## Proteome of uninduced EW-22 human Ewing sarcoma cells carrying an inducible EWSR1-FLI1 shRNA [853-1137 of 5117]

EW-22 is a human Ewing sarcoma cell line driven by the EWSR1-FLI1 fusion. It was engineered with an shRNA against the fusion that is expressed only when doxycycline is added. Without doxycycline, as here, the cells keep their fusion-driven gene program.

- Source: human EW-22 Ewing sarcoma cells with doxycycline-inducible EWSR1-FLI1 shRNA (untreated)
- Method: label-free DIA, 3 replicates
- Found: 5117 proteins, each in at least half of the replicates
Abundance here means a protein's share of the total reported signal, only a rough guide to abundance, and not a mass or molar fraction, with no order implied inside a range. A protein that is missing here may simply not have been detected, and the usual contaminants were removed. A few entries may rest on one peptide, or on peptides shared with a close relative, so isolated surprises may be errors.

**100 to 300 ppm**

| Gene name | Name |
| --- | --- |
| ABCC1 | Multidrug resistance-associated protein 1 |
| ABCD3 | ATP-binding cassette sub-family D member 3 |
| ABCF2 | ATP-binding cassette sub-family F member 2 |
| ACACA | Acetyl-CoA carboxylase 1 |
| ACADM | Medium-chain specific acyl-CoA dehydrogenase, mitochondrial |
| ACO1 | Cytoplasmic aconitate hydratase |
| ACTL6A | Actin-like protein 6A |
| ADSL | Adenylosuccinate lyase |
| ADSS2 | Adenylosuccinate synthetase isozyme 2 |
| ALDH2 | Aldehyde dehydrogenase, mitochondrial |
| ALDH3A2 | Aldehyde dehydrogenase family 3 member A2 |
| AP1G1 | AP-1 complex subunit gamma-1 |
| AP2A2 | AP-2 complex subunit alpha-2 |
| AP3B1 | AP-3 complex subunit beta-1 |
| AQR | RNA helicase aquarius |
| ARCN1 | Coatomer subunit delta |
| ARFGAP2 | ADP-ribosylation factor GTPase-activating protein 2 |
| ARHGEF1 | Rho guanine nucleotide exchange factor 1 |
| ARHGEF2 | Rho guanine nucleotide exchange factor 2 |
| ARPC4 | Actin-related protein 2/3 complex subunit 4 |
| ASAP2 | Arf-GAP with SH3 domain, ANK repeat and PH domain-containing protein 2 |
| ATAD3A | ATPase family AAA domain-containing protein 3A |
| ATP2B4 | Plasma membrane calcium-transporting ATPase 4 |
| ATP5MG | ATP synthase F(0) complex subunit g, mitochondrial |
| BARD1 | BRCA1-associated RING domain protein 1 |
| BAZ2A | Bromodomain adjacent to zinc finger domain protein 2A |
| BCAT1 | Branched-chain-amino-acid aminotransferase, cytosolic |
| BLMH | Bleomycin hydrolase |
| BLOC1S6 | Biogenesis of lysosome-related organelles complex 1 subunit 6 |
| BLVRA | Biliverdin reductase A |
| BZW1 | eIF5-mimic protein 2 |
| BZW2 | eIF5-mimic protein 1 |
| C3 | Complement C3 |
| CAMSAP2 | Calmodulin-regulated spectrin-associated protein 2 |
| CBX3 | Chromobox protein homolog 3 |
| CBX5 | Chromobox protein homolog 5 |
| CD81 | CD81 antigen |
| CHD1L | Chromodomain-helicase-DNA-binding protein 1-like |
| CHD3 | Chromodomain-helicase-DNA-binding protein 3 |
| CHD4 | Chromodomain-helicase-DNA-binding protein 4 |
| CHMP4B | Charged multivesicular body protein 4b |
| CHORDC1 | Cysteine and histidine-rich domain-containing protein 1 |
| CIAPIN1 | Anamorsin |
| CIRBP | Cold-inducible RNA-binding protein |
| CLPX | ATP-dependent clpX-like chaperone, mitochondrial |
| CNN2 | Calponin-2 |
| COG6 | Conserved oligomeric Golgi complex subunit 6 |
| COL15A1 | Collagen alpha-1(XV) chain |
| COMT | Catechol O-methyltransferase |
| COPE | Coatomer subunit epsilon |
| COPS4 | COP9 signalosome complex subunit 4 |
| CORO1B | Coronin-1B |
| CORO1C | Coronin-1C |
| CPNE1 | Copine-1 |
| CPSF6 | Cleavage and polyadenylation specificity factor subunit 6 |
| CTNNB1 | Catenin beta-1 |
| CTTN | Src substrate cortactin |
| CUL5 | Cullin-5 |
| CYRIA | CYFIP-related Rac1 interactor A |
| DARS2 | Aspartate--tRNA ligase, mitochondrial |
| DAZAP1 | DAZ-associated protein 1 |
| DCTN2 | Dynactin subunit 2 |
| DDX18 | ATP-dependent RNA helicase DDX18 |
| DDX39A | ATP-dependent RNA helicase DDX39A |
| DDX42 | ATP-dependent RNA helicase DDX42 |
| DDX47 | Probable ATP-dependent RNA helicase DDX47 |
| DEK | Protein DEK |
| DIAPH1 | Protein diaphanous homolog 1 |
| DLAT | Dihydrolipoyllysine-residue acetyltransferase component of pyruvate dehydrogenase complex, mitochondrial |
| DLD | Dihydrolipoyl dehydrogenase, mitochondrial |
| DLST | Dihydrolipoyllysine-residue succinyltransferase component of 2-oxoglutarate dehydrogenase complex, mitochondrial |
| DST | Dystonin |
| DYNC1LI2 | Cytoplasmic dynein 1 light intermediate chain 2 |
| ECHS1 | Enoyl-CoA hydratase, mitochondrial |
| ECI2 | Enoyl-CoA delta isomerase 2 |
| EFNB1 | Ephrin-B1 |
| EHD1 | EH domain-containing protein 1 |
| EIF3M | Eukaryotic translation initiation factor 3 subunit M |
| ELP1 | Elongator complex protein 1 |
| EMC1 | ER membrane protein complex subunit 1 |
| EMD | Emerin |
| EML4 | Echinoderm microtubule-associated protein-like 4 |
| ENPP1 | Ectonucleotide pyrophosphatase/phosphodiesterase family member 1 |
| EPPK1 | Epiplakin |
| ERAL1 | GTPase Era, mitochondrial |
| FARSA | Phenylalanine--tRNA ligase alpha subunit |
| FERMT2 | Fermitin family homolog 2 |
| FKBP1A | Peptidyl-prolyl cis-trans isomerase FKBP1A |
| FKBP3 | Peptidyl-prolyl cis-trans isomerase FKBP3 |
| FKBP9 | Peptidyl-prolyl cis-trans isomerase FKBP9 |
| G3BP2 | Ras GTPase-activating protein-binding protein 2 |
| GATAD2B | Transcriptional repressor p66-beta |
| GBF1 | Golgi-specific brefeldin A-resistance guanine nucleotide exchange factor 1 |
| GEMIN5 | Gem-associated protein 5 |
| GET3 | ATPase GET3 |
| GLOD4 | Glyoxalase domain-containing protein 4 |
| GLS | Glutaminase kidney isoform, mitochondrial |
| GNA13 | Guanine nucleotide-binding protein subunit alpha-13 |
| GNAI2 | Guanine nucleotide-binding protein G(i) subunit alpha-2 |
| GOLGB1 | Golgin subfamily B member 1 |
| GPS1 | COP9 signalosome complex subunit 1 |
| GPX7 | Glutathione peroxidase 7 |
| GRAMD1A | Protein Aster-A |
| GSN | Gelsolin |
| GSS | Glutathione synthetase |
| GSTM4 | Glutathione S-transferase Mu 4 |
| GTPBP4 | GTP-binding protein 4 |
| HACD3 | Very-long-chain (3R)-3-hydroxyacyl-CoA dehydratase 3 |
| HAT1 | Histone acetyltransferase type B catalytic subunit |
| HDAC2 | Histone deacetylase 2 |
| HM13 | Signal peptide peptidase |
| HMCN1 | Hemicentin-1 |
| HMGCS1 | Hydroxymethylglutaryl-CoA synthase, cytoplasmic |
| HOXC10 | Homeobox protein Hox-C10 |
| HPRT1 | Hypoxanthine-guanine phosphoribosyltransferase |
| HSP90AA4P | Putative heat shock protein HSP 90-alpha A4 |
| HSPE1 | 10 kDa heat shock protein, mitochondrial |
| IPO4 | Importin-4 |
| KALRN | Kalirin |
| KDM1A | Lysine-specific histone demethylase 1A |
| KDSR | 3-ketodihydrosphingosine reductase |
| KPNA6 | Importin subunit alpha-7 |
| KYAT3 | Kynurenine--oxoglutarate transaminase 3 |
| LAP3 | Cytosol aminopeptidase |
| LETM1 | Mitochondrial proton/calcium exchanger protein |
| LRRC40 | Leucine-rich repeat-containing protein 40 |
| LRRK2 | Leucine-rich repeat serine/threonine-protein kinase 2 |
| LYPLA2 | Acyl-protein thioesterase 2 |
| MACF1 | Microtubule-actin cross-linking factor 1, isoforms 1/2/3/4/5 |
| MACROH2A2 | Core histone macro-H2A.2 |
| MAVS | Mitochondrial antiviral-signaling protein |
| MMS22L | Protein MMS22-like |
| MRTO4 | mRNA turnover protein 4 homolog |
| MTA2 | Metastasis-associated protein MTA2 |
| MTAP | S-methyl-5'-thioadenosine phosphorylase |
| MTREX | Exosome RNA helicase MTR4 |
| MYEF2 | Myelin expression factor 2 |
| MYO1C | Unconventional myosin-Ic |
| NANS | N-acetylneuraminate-9-phosphate synthase |
| NAP1L4 | Nucleosome assembly protein 1-like 4 |
| NAT10 | RNA cytidine acetyltransferase |
| NCKAP1 | Nck-associated protein 1 |
| NDUFA12 | NADH dehydrogenase [ubiquinone] 1 alpha subcomplex subunit 12 |
| NDUFS2 | NADH dehydrogenase [ubiquinone] iron-sulfur protein 2, mitochondrial |
| NEDD4L | E3 ubiquitin-protein ligase NEDD4-like |
| NEMF | Ribosome quality control complex subunit NEMF |
| NIT2 | Omega-amidase NIT2 |
| NLN | Neurolysin, mitochondrial |
| NPLOC4 | Nuclear protein localization protein 4 homolog |
| NSDHL | Sterol-4-alpha-carboxylate 3-dehydrogenase, decarboxylating |
| NSF | Vesicle-fusing ATPase |
| NSFL1C | NSFL1 cofactor p47 |
| NUB1 | NEDD8 ultimate buster 1 |
| NUCKS1 | Nuclear ubiquitous casein and cyclin-dependent kinase substrate 1 |
| NUDCD1 | NudC domain-containing protein 1 |
| NUDT5 | ADP-sugar pyrophosphatase |
| NUP133 | Nuclear pore complex protein Nup133 |
| NUP155 | Nuclear pore complex protein Nup155 |
| NUSAP1 | Nucleolar and spindle-associated protein 1 |
| NVL | Nuclear valosin-containing protein-like |
| OGDH | 2-oxoglutarate dehydrogenase complex component E1 |
| OPA1 | Dynamin-like GTPase OPA1, mitochondrial |
| OXSR1 | Serine/threonine-protein kinase OSR1 |
| P3H1 | Prolyl 3-hydroxylase 1 |
| P4HA1 | Prolyl 4-hydroxylase subunit alpha-1 |
| PAFAH1B1 | Platelet-activating factor acetylhydrolase IB subunit beta |
| PC | Pyruvate carboxylase, mitochondrial |
| PCDHGC4 | Protocadherin gamma-C4 |
| PCYT1A | Choline-phosphate cytidylyltransferase A |
| PDS5B | Sister chromatid cohesion protein PDS5 homolog B |
| PFN2 | Profilin-2 |
| PGAM5 | Serine/threonine-protein phosphatase PGAM5, mitochondrial |
| PHYHD1 | Phytanoyl-CoA dioxygenase domain-containing protein 1 |
| PITRM1 | Presequence protease, mitochondrial |
| PKN2 | Serine/threonine-protein kinase N2 |
| PKP4 | Plakophilin-4 |
| PLAA | Phospholipase A-2-activating protein |
| PLCB4 | 1-phosphatidylinositol 4,5-bisphosphate phosphodiesterase beta-4 |
| PLCG1 | 1-phosphatidylinositol 4,5-bisphosphate phosphodiesterase gamma-1 |
| PLIN3 | Perilipin-3 |
| PLS3 | Plastin-3 |
| PLXNB2 | Plexin-B2 |
| PMPCB | Mitochondrial-processing peptidase subunit beta |
| POLR2B | DNA-directed RNA polymerase II subunit RPB2 |
| PPA2 | Inorganic pyrophosphatase 2, mitochondrial |
| PPM1B | Protein phosphatase 1B |
| PPM1G | Protein phosphatase 1G |
| PPME1 | Protein phosphatase methylesterase 1 |
| PPP1R8 | Nuclear inhibitor of protein phosphatase 1 |
| PRPF6 | Pre-mRNA-processing factor 6 |
| PRPS1 | Ribose-phosphate pyrophosphokinase 1 |
| PRRC2A | Protein PRRC2A |
| PSIP1 | PC4 and SFRS1-interacting protein |
| PSMB3 | Proteasome subunit beta type-3 |
| PSMB7 | Proteasome subunit beta type-7 |
| PSMD14 | 26S proteasome non-ATPase regulatory subunit 14 |
| PSMD4 | 26S proteasome non-ATPase regulatory subunit 4 |
| PSMD5 | 26S proteasome non-ATPase regulatory subunit 5 |
| PSME1 | Proteasome activator complex subunit 1 |
| PSPC1 | Paraspeckle component 1 |
| PTMS | Parathymosin |
| PTPA | Serine/threonine-protein phosphatase 2A activator |
| RAB14 | Ras-related protein Rab-14 |
| RAB35 | Ras-related protein Rab-35 |
| RAB5C | Ras-related protein Rab-5C |
| RAD23B | UV excision repair protein RAD23 homolog B |
| RANBP2 | E3 SUMO-protein ligase RanBP2 |
| RBM25 | RNA-binding protein 25 |
| RNPS1 | RNA-binding protein with serine-rich domain 1 |
| RP2 | Protein XRP2 |
| RPL37A | Large ribosomal subunit protein eL43 |
| RPRD2 | Regulation of nuclear pre-mRNA domain-containing protein 2 |
| RPS12 | Small ribosomal subunit protein eS12 |
| RRP12 | RRP12-like protein |
| RRS1 | Ribosome biogenesis regulatory protein homolog |
| SAFB | Scaffold attachment factor B1 |
| SAR1A | Small COPII coat GTPase SAR1A |
| SART3 | Spliceosome associated factor 3, U4/U6 recycling protein |
| SCAMP3 | Secretory carrier-associated membrane protein 3 |
| SEC13 | Protein SEC13 homolog |
| SEC24C | Protein transport protein Sec24C |
| SEC63 | Translocation protein SEC63 homolog |
| SH3GL1 | Endophilin-A2 |
| SH3PXD2B | SH3 and PX domain-containing protein 2B |
| SLC25A24 | Mitochondrial adenyl nucleotide antiporter SLC25A24 |
| SLK | STE20-like serine/threonine-protein kinase |
| SMARCC1 | SWI/SNF complex subunit SMARCC1 |
| SMC2 | Structural maintenance of chromosomes protein 2 |
| SMCHD1 | Structural maintenance of chromosomes flexible hinge domain-containing protein 1 |
| SMU1 | WD40 repeat-containing protein SMU1 |
| SNX5 | Sorting nexin-5 |
| SRCAP | Helicase SRCAP |
| SRP72 | Signal recognition particle subunit SRP72 |
| SRSF6 | Serine/arginine-rich splicing factor 6 |
| SSBP1 | Single-stranded DNA-binding protein, mitochondrial |
| SSR4 | Translocon-associated protein subunit delta |
| STAT3 | Signal transducer and activator of transcription 3 |
| STRBP | Spermatid perinuclear RNA-binding protein |
| STT3A | Dolichyl-diphosphooligosaccharide--protein glycosyltransferase subunit STT3A |
| SUMF2 | Inactive C-alpha-formylglycine-generating enzyme 2 |
| SUPT5H | Transcription elongation factor SPT5 |
| SURF4 | Surfeit locus protein 4 |
| TAGLN2 | Transgelin-2 |
| TBCD | Tubulin-specific chaperone D |
| TBRG4 | FAST kinase domain-containing protein 4 |
| TCF25 | Ribosome quality control complex subunit TCF25 |
| TFG | Protein TFG |
| TGFBI | Transforming growth factor-beta-induced protein ig-h3 |
| THOC2 | THO complex subunit 2 |
| THOP1 | Thimet oligopeptidase |
| TMED10 | Transmembrane emp24 domain-containing protein 10 |
| TOMM22 | Mitochondrial import receptor subunit TOM22 homolog |
| TOMM40 | Mitochondrial import receptor subunit TOM40 homolog |
| TOP2B | DNA topoisomerase 2-beta |
| TOPBP1 | DNA topoisomerase 2-binding protein 1 |
| TPD52 | Tumor protein D52 |
| TPD52L2 | Tumor protein D54 |
| TRAPPC9 | Trafficking protein particle complex subunit 9 |
| TSFM | Elongation factor Ts, mitochondrial |
| TSR1 | Pre-rRNA-processing protein TSR1 homolog |
| TUBAL3 | Tubulin alpha chain-like 3 |
| UBA3 | NEDD8-activating enzyme E1 catalytic subunit |
| UBA6 | Ubiquitin-like modifier-activating enzyme 6 |
| UBE2K | Ubiquitin-conjugating enzyme E2 K |
| UBFD1 | Ubiquitin domain-containing protein UBFD1 |
| UBTF | Nucleolar transcription factor 1 |
| UCHL5 | Ubiquitin carboxyl-terminal hydrolase isozyme L5 |
| UFL1 | E3 UFM1-protein ligase 1 |
| UHRF1 | E3 ubiquitin-protein ligase UHRF1 |
| UMPS | Uridine 5'-monophosphate synthase |
| UROD | Uroporphyrinogen decarboxylase |
| VAPA | Vesicle-associated membrane protein-associated protein A |
| VAPB | Vesicle-associated membrane protein-associated protein B/C |
| VASP | Vasodilator-stimulated phosphoprotein |
| VBP1 | Prefoldin subunit 3 |
| VILL | Villin-like protein |
| VPS26A | Vacuolar protein sorting-associated protein 26A |
| VPS29 | Vacuolar protein sorting-associated protein 29 |
| WAPL | Wings apart-like protein homolog |
| WDR3 | WD repeat-containing protein 3 |
| XPOT | Exportin-T |
| YWHAH | 14-3-3 protein eta |
| ZFR | Zinc finger RNA-binding protein |
| ZNF326 | DBIRD complex subunit ZNF326 |
| ZZEF1 | Zinc finger ZZ-type and EF-hand domain-containing protein 1 |